# Pyruvate kinase (EC 2.7.1.40) (BT_2841) in Bacteroides thetaiotaomicron [Q8A3W3]

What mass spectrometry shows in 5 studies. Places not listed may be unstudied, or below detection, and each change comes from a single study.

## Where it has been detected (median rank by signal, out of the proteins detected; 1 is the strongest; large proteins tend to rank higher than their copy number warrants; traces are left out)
* cultured cells — rank 190 of 1900 (4 studies, 55 to 280)
* cultured cells (Bacteroides thetaiotaomicron with Agathobacter rectalis) — rank 220 of 2000 (1 study)

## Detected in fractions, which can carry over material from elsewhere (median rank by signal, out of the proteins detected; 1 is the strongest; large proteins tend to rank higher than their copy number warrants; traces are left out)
* cultured cells, membranes — rank 450 of 3200 (1 study)

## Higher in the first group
* BT1221 (G6PDH) deletion vs wild type, in whole cells of Bacteroides thetaiotaomicron VPI-5482: 1.5-fold (n=6)

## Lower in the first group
* egg-white protein vs glucose as sole carbon source, in Bacteroides thetaiotaomicron VPI-5482 cultures in minimal medium: 1.6-fold (n=3)
* mucin vs glucose as sole carbon source, in Bacteroides thetaiotaomicron VPI-5482 cultures in minimal medium: 1.7-fold (n=3)
* soy protein vs glucose as sole carbon source, in Bacteroides thetaiotaomicron VPI-5482 cultures in minimal medium: 1.6-fold (n=3)
* rokA deletion in ppGpp0 background vs ppGpp0 alone, in whole cells of Bacteroides thetaiotaomicron VPI-5482: 1.9-fold (n=6)